Whole-cell proteome of human HCT-116 cells expressing GFP-tagged nucleophosmin and a GFP nanobody (rows 1–243 of 2434)

This is the whole-cell input from human HCT-116 colorectal carcinoma cells before nucleoli were isolated from them. The cells carry a GFP tag on the endogenous nucleophosmin (NPM1) gene and express an anti-GFP nanobody with no killswitch peptide fused to it. This is the control condition for experiments that recruit a synthetic condensate-arresting peptide to the nucleolus.

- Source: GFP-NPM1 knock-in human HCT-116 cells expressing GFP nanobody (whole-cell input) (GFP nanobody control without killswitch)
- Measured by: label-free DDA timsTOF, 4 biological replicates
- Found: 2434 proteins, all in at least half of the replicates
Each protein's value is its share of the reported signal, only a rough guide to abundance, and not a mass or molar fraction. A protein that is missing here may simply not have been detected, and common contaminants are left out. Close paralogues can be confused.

gene	name	abundance (%)	found_in
H2AC6	Histone H2A type 1-C	2.2	4/4
RPLP2	Large ribosomal subunit protein P2	1.4	4/4
ACTG1	Actin, cytoplasmic 2	1.4	4/4
H1-4/H1-3	Histone H1.4	1.2	4/4
PTMA	Prothymosin alpha	1.1	4/4
ACTC1/ACTA2/ACTG2/…	Actin, alpha cardiac muscle 1	1.1	4/4
H2BC4	Histone H2B type 1-C/E/F/G/I	0.86	4/4
HNRNPU	Heterogeneous nuclear ribonucleoprotein U	0.79	4/4
HSPA5	Endoplasmic reticulum chaperone BiP	0.76	4/4
H1-2	Histone H1.2	0.74	3/4
GAPDH	Glyceraldehyde-3-phosphate dehydrogenase	0.73	4/4
HSPE1	10 kDa heat shock protein, mitochondrial	0.72	4/4
HSP90AB1	Heat shock protein HSP 90-beta	0.72	4/4
EEF1A1/EEF1A1P5	Elongation factor 1-alpha 1	0.69	4/4
UBC/UBB/RPS27A/…	Polyubiquitin-C	0.67	4/4
HSPA8	Heat shock cognate 71 kDa protein	0.65	4/4
HSPD1	60 kDa heat shock protein, mitochondrial	0.64	4/4
HNRNPA1/HNRNPA1L3/HNRNPA1L2	Heterogeneous nuclear ribonucleoprotein A1	0.64	4/4
HMGA1	High mobility group protein HMG-I/HMG-Y	0.57	4/4
RPL29	Large ribosomal subunit protein eL29	0.51	4/4
YBX1	Y-box-binding protein 1	0.51	4/4
TMSB10	Thymosin beta-10	0.51	4/4
VIM	Vimentin	0.49	4/4
PFN1	Profilin-1	0.49	4/4
HMGB1/HMGB1P1	High mobility group protein B1	0.47	4/4
HNRNPD	Heterogeneous nuclear ribonucleoprotein D0	0.47	4/4
NCL	Nucleolin	0.47	4/4
RPS3	Small ribosomal subunit protein uS3	0.45	4/4
ALDOA	Fructose-bisphosphate aldolase A	0.45	4/4
TPI1	Triosephosphate isomerase	0.44	4/4
HNRNPDL	Heterogeneous nuclear ribonucleoprotein D-like	0.43	4/4
HSPB1	Heat shock protein beta-1	0.43	4/4
ENO1	Alpha-enolase	0.41	4/4
HSPA1A/HSPA1B	Heat shock 70 kDa protein 1A	0.39	4/4
PPIA	Peptidyl-prolyl cis-trans isomerase A	0.39	4/4
RPLP1	Large ribosomal subunit protein P1	0.38	4/4
TUBA1B/TUBA1A/TUBA3D/…	Tubulin alpha-1B chain	0.38	4/4
TXN	Thioredoxin	0.36	4/4
EEF1B2	Elongation factor 1-beta	0.35	4/4
HNRNPA2B1	Heterogeneous nuclear ribonucleoproteins A2/B1	0.34	4/4
PRDX1	Peroxiredoxin-1	0.34	4/4
RPL23A	Large ribosomal subunit protein uL23	0.34	4/4
TRIM28	Transcription intermediary factor 1-beta	0.33	4/4
CFL1	Cofilin-1	0.32	4/4
ERH	Enhancer of rudimentary homolog	0.31	4/4
CALM3/CALM2/CALM1	Calmodulin-3	0.31	4/4
TUBB4B	Tubulin beta-4B chain	0.31	4/4
FAU	Ubiquitin-like FUBI-ribosomal protein eS30 fusion protein	0.3	4/4
SRSF2	Serine/arginine-rich splicing factor 2	0.3	4/4
SERBP1	SERPINE1 mRNA-binding protein 1	0.29	4/4
YWHAE	14-3-3 protein epsilon	0.29	4/4
HNRNPC	Heterogeneous nuclear ribonucleoproteins C1/C2	0.28	4/4
SOD1	Superoxide dismutase [Cu-Zn]	0.27	4/4
UFD1	Ubiquitin recognition factor in ER-associated degradation protein 1	0.27	4/4
RPS5	Small ribosomal subunit protein uS7	0.27	4/4
PDIA3	Protein disulfide-isomerase A3	0.27	4/4
EEF2	Elongation factor 2	0.26	4/4
EEF1G	Elongation factor 1-gamma	0.26	4/4
RPS21	Small ribosomal subunit protein eS21	0.26	4/4
MIF	Macrophage migration inhibitory factor	0.25	4/4
H4C1	Histone H4	0.25	4/4
MYL6	Myosin light polypeptide 6	0.24	4/4
RPS3A	Small ribosomal subunit protein eS1	0.24	4/4
HSP90AA1	Heat shock protein HSP 90-alpha	0.23	4/4
ARHGDIA	Rho GDP-dissociation inhibitor 1	0.23	4/4
HSPA9	Stress-70 protein, mitochondrial	0.23	4/4
RPS28	Small ribosomal subunit protein eS28	0.23	4/4
EEF1D	Elongation factor 1-delta	0.23	4/4
LDHB	L-lactate dehydrogenase B chain	0.22	4/4
EZR	Ezrin	0.22	4/4
SRSF3	Serine/arginine-rich splicing factor 3	0.22	4/4
MDH2	Malate dehydrogenase, mitochondrial	0.22	4/4
YBX3	Y-box-binding protein 3	0.22	4/4
TPM3	Tropomyosin alpha-3 chain	0.22	4/4
RPL5	Large ribosomal subunit protein uL18	0.22	4/4
TAF15	TATA-binding protein-associated factor 2N	0.22	4/4
NOLC1	Nucleolar and coiled-body phosphoprotein 1	0.21	4/4
RPL12	Large ribosomal subunit protein uL11	0.21	4/4
STMN1	Stathmin	0.21	4/4
RPL6	Large ribosomal subunit protein eL6	0.21	4/4
NACA	Nascent polypeptide-associated complex subunit alpha, muscle-specific form	0.21	4/4
C1QBP	Complement component 1 Q subcomponent-binding protein, mitochondrial	0.21	4/4
H2AZ1/H2AZ2	Histone H2A.Z	0.21	4/4
RPL7A	Large ribosomal subunit protein eL8	0.21	4/4
VCP	Transitional endoplasmic reticulum ATPase	0.2	4/4
MYH9	Myosin-9	0.2	4/4
H3C1/H3-3A/H3C15/…	Histone H3.1	0.2	4/4
YWHAZ	14-3-3 protein zeta/delta	0.2	4/4
EIF5A/EIF5AL1	Eukaryotic translation initiation factor 5A-1	0.2	4/4
RPS14	Small ribosomal subunit protein uS11	0.2	4/4
HNRNPA3	Heterogeneous nuclear ribonucleoprotein A3	0.2	4/4
HNRNPAB	Heterogeneous nuclear ribonucleoprotein A/B	0.19	4/4
RPL36	Large ribosomal subunit protein eL36	0.19	4/4
XRCC5	X-ray repair cross-complementing protein 5	0.19	4/4
RPL4	Large ribosomal subunit protein uL4	0.19	4/4
CBX3	Chromobox protein homolog 3	0.19	4/4
KARS1	Lysine--tRNA ligase	0.18	4/4
H2BC21	Histone H2B type 2-E	0.18	4/4
FUS	RNA-binding protein FUS	0.18	4/4
FLNA	Filamin-A	0.18	4/4
EIF4H	Eukaryotic translation initiation factor 4H	0.18	4/4
NPM1	Nucleophosmin	0.18	4/4
RPS8	Small ribosomal subunit protein eS8	0.18	4/4
RPL31	Large ribosomal subunit protein eL31	0.18	4/4
PTMS	Parathymosin	0.17	4/4
RPL3	Large ribosomal subunit protein uL3	0.17	4/4
XRCC6	X-ray repair cross-complementing protein 6	0.17	4/4
SUMO2	Small ubiquitin-related modifier 2	0.17	4/4
STIP1	Stress-induced-phosphoprotein 1	0.17	4/4
TUBB	Tubulin beta chain	0.17	4/4
RPS19	Small ribosomal subunit protein eS19	0.17	4/4
SFPQ	Splicing factor, proline- and glutamine-rich	0.16	4/4
RPL27	Large ribosomal subunit protein eL27	0.16	4/4
P4HB	Protein disulfide-isomerase	0.16	4/4
PABPC1/PABPC3	Polyadenylate-binding protein 1	0.16	4/4
CALR	Calreticulin	0.16	4/4
ATP5F1A	ATP synthase F(1) complex subunit alpha, mitochondrial	0.16	4/4
ATP5F1B	ATP synthase F(1) complex subunit beta, mitochondrial	0.16	4/4
RPL8	Large ribosomal subunit protein uL2	0.16	4/4
YWHAG	14-3-3 protein gamma	0.16	4/4
JPT1	Jupiter microtubule associated homolog 1	0.16	4/4
RPS25	Small ribosomal subunit protein eS25	0.16	4/4
RPL17	Large ribosomal subunit protein uL22	0.16	4/4
PGK1	Phosphoglycerate kinase 1	0.15	4/4
ACTN4	Alpha-actinin-4	0.15	4/4
APEX1	DNA repair nuclease/redox regulator APEX1	0.15	4/4
RPS2	Small ribosomal subunit protein uS5	0.15	4/4
RPS27	Small ribosomal subunit protein eS27	0.15	4/4
PAICS	Bifunctional phosphoribosylaminoimidazole carboxylase/phosphoribosylaminoimidazole succinocarboxamide synthetase	0.15	4/4
RPS20	Small ribosomal subunit protein uS10	0.15	4/4
NME2	Nucleoside diphosphate kinase B	0.15	4/4
KHDRBS1	KH domain-containing, RNA-binding, signal transduction-associated protein 1	0.14	4/4
HMGB2	High mobility group protein B2	0.14	4/4
MRPL12	Large ribosomal subunit protein bL12m	0.14	4/4
S100A10	Protein S100-A10	0.14	4/4
LGALS1	Galectin-1	0.14	4/4
BLTP3A	Bridge-like lipid transfer protein family member 3A	0.14	2/4
NONO	Non-POU domain-containing octamer-binding protein	0.14	4/4
KHSRP	Far upstream element-binding protein 2	0.14	4/4
RPL27A	Large ribosomal subunit protein uL15	0.14	4/4
LDHA	L-lactate dehydrogenase A chain	0.14	4/4
RPS29	Small ribosomal subunit protein uS14	0.13	4/4
ATP5PD	ATP synthase peripheral stalk subunit d, mitochondrial	0.13	4/4
RPS4X	Small ribosomal subunit protein eS4, X isoform	0.13	4/4
SRSF1	Serine/arginine-rich splicing factor 1	0.13	4/4
TMSB4X	Thymosin beta-4	0.13	4/4
PPIB	Peptidyl-prolyl cis-trans isomerase B	0.13	4/4
PGAM1	Phosphoglycerate mutase 1	0.13	4/4
RPS12	Small ribosomal subunit protein eS12	0.13	4/4
ST13/ST13P5/ST13P4	Hsc70-interacting protein	0.13	4/4
LMNA	Prelamin-A/C	0.13	4/4
RPL13	Large ribosomal subunit protein eL13	0.13	4/4
DDX21	Nucleolar RNA helicase 2	0.13	4/4
H2AC21	Histone H2A type 2-B	0.13	4/4
RPL26	Large ribosomal subunit protein uL24	0.13	4/4
CDC37	Hsp90 co-chaperone Cdc37	0.13	4/4
CANX	Calnexin	0.13	4/4
RANBP1	Ran-specific GTPase-activating protein	0.13	4/4
EIF4A3	Eukaryotic initiation factor 4A-III	0.13	4/4
PARK7	Parkinson disease protein 7	0.13	4/4
SUB1	Activated RNA polymerase II transcriptional coactivator p15	0.12	4/4
PRDX5	Peroxiredoxin-5, mitochondrial	0.12	4/4
TOP1	DNA topoisomerase 1	0.12	4/4
ATAD3A	ATPase family AAA domain-containing protein 3A	0.12	4/4
ANXA2/ANXA2P2	Annexin A2	0.12	4/4
RPS17	Small ribosomal subunit protein eS17	0.12	4/4
LRRC59	Leucine-rich repeat-containing protein 59	0.12	4/4
RPS16	Small ribosomal subunit protein uS9	0.12	4/4
BTF3	Transcription factor BTF3	0.12	4/4
CAPZA1	F-actin-capping protein subunit alpha-1	0.12	4/4
ILF2	Interleukin enhancer-binding factor 2	0.12	4/4
SET	Protein SET	0.12	4/4
PHB2	Prohibitin-2	0.12	4/4
CLIC1	Chloride intracellular channel protein 1	0.12	4/4
RPL19	Large ribosomal subunit protein eL19	0.11	4/4
PSMD2	26S proteasome non-ATPase regulatory subunit 2	0.11	4/4
TPM1	Tropomyosin alpha-1 chain	0.11	4/4
PKM	Pyruvate kinase PKM	0.11	4/4
RSL1D1	Ribosomal L1 domain-containing protein 1	0.11	4/4
EWSR1	RNA-binding protein EWS	0.11	4/4
PA2G4	Proliferation-associated protein 2G4	0.11	4/4
HSP90B1	Endoplasmin	0.11	4/4
MTPN	Myotrophin	0.11	4/4
RPS23	Small ribosomal subunit protein uS12	0.11	4/4
PSMD3	26S proteasome non-ATPase regulatory subunit 3	0.11	4/4
COX5A	Cytochrome c oxidase subunit 5A, mitochondrial	0.11	4/4
RPL35	Large ribosomal subunit protein uL29	0.11	4/4
SF3A1	Splicing factor 3A subunit 1	0.11	4/4
HDGF	Hepatoma-derived growth factor	0.11	4/4
ILF3	Interleukin enhancer-binding factor 3	0.11	4/4
RPL24	Large ribosomal subunit protein eL24	0.11	4/4
HINT1	Adenosine 5'-monophosphoramidase HINT1	0.11	4/4
RPLP0/RPLP0P6	Large ribosomal subunit protein uL10	0.1	4/4
SNRPD2	Small nuclear ribonucleoprotein Sm D2	0.1	4/4
RPS15	Small ribosomal subunit protein uS19	0.1	4/4
RAN	GTP-binding nuclear protein Ran	0.1	4/4
ATIC	Bifunctional purine biosynthesis protein ATIC	0.1	4/4
TKT	Transketolase	0.1	4/4
RPL21	Large ribosomal subunit protein eL21	0.1	4/4
PHB1	Prohibitin 1	0.1	4/4
PRKCSH	Glucosidase 2 subunit beta	0.1	4/4
KRT8	Keratin, type II cytoskeletal 8	0.1	4/4
PEBP1	Phosphatidylethanolamine-binding protein 1	0.1	4/4
RPS10	Small ribosomal subunit protein eS10	0.1	4/4
CYCS	Cytochrome c	0.1	4/4
YWHAH	14-3-3 protein eta	0.1	4/4
FABP5	Fatty acid-binding protein 5	0.1	4/4
FKBP4	Peptidyl-prolyl cis-trans isomerase FKBP4	0.1	4/4
RPL11	Large ribosomal subunit protein uL5	0.1	4/4
RPS11	Small ribosomal subunit protein uS17	0.1	4/4
ALYREF	THO complex subunit 4	0.098	4/4
PDIA4	Protein disulfide-isomerase A4	0.098	4/4
PUF60	Poly(U)-binding-splicing factor PUF60	0.097	4/4
COX4I1	Cytochrome c oxidase subunit 4 isoform 1, mitochondrial	0.097	4/4
NAP1L4	Nucleosome assembly protein 1-like 4	0.097	4/4
FUBP1	Far upstream element-binding protein 1	0.097	4/4
EIF4G1	Eukaryotic translation initiation factor 4 gamma 1	0.096	4/4
SSRP1	FACT complex subunit SSRP1	0.096	4/4
UBQLN1	Ubiquilin-1	0.095	4/4
YWHAB	14-3-3 protein beta/alpha	0.095	4/4
SF1	Splicing factor 1	0.094	4/4
HNRNPK	Heterogeneous nuclear ribonucleoprotein K	0.094	4/4
VAPA	Vesicle-associated membrane protein-associated protein A	0.094	4/4
TPT1	Translationally-controlled tumor protein	0.093	4/4
NUDC	Nuclear migration protein nudC	0.093	4/4
HSPA4	Heat shock 70 kDa protein 4	0.093	4/4
PSME1	Proteasome activator complex subunit 1	0.093	4/4
RPL7	Large ribosomal subunit protein uL30	0.093	4/4
HNRNPH1	Heterogeneous nuclear ribonucleoprotein H	0.092	4/4
CCT2	T-complex protein 1 subunit beta	0.092	4/4
PTBP1	Polypyrimidine tract-binding protein 1	0.091	4/4
TAGLN2	Transgelin-2	0.09	4/4
GFP-nb-FtoG		0.09	4/4
SARNP	SAP domain-containing ribonucleoprotein	0.09	4/4
TMPO	Lamina-associated polypeptide 2, isoforms beta/gamma	0.09	4/4
RNPS1	RNA-binding protein with serine-rich domain 1	0.09	4/4
IMPDH2	Inosine-5'-monophosphate dehydrogenase 2	0.089	4/4
SYNCRIP	Heterogeneous nuclear ribonucleoprotein Q	0.089	4/4
PDAP1	28 kDa heat- and acid-stable phosphoprotein	0.089	4/4
EIF3G	Eukaryotic translation initiation factor 3 subunit G	0.088	4/4
BSG	Basigin	0.088	4/4
DDX5	Probable ATP-dependent RNA helicase DDX5	0.088	4/4
BANF1	Barrier-to-autointegration factor	0.087	4/4

Histones, actin, ribosomal proteins, translation elongation factors, glycolytic enzymes (GAPDH, ALDOA, TPI1, ENO1) and chaperones (HSP90AB1, HSPA8, HSPD1, BiP) rank highest, as is typical for a proliferating cultured cell line. Nucleolin is far lower here than in isolated nucleoli, consistent with the nucleolus being a small part of the whole cell.